# Secernin 1 (SCRN1) in Macaca fascicularis [A0A2K5W4I0]

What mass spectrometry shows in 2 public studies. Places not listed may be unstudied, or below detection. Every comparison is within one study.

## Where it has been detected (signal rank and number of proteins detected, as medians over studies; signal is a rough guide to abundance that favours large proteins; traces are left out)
spinal cord  no. 150 of 5200 (1 study)
cerebral cortex  no. 180 of 5300 (1 study)

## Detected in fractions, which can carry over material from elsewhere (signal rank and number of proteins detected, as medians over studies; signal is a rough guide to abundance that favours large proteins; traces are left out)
cerebral cortex, synaptosomes  no. 470 of 7900 (1 study)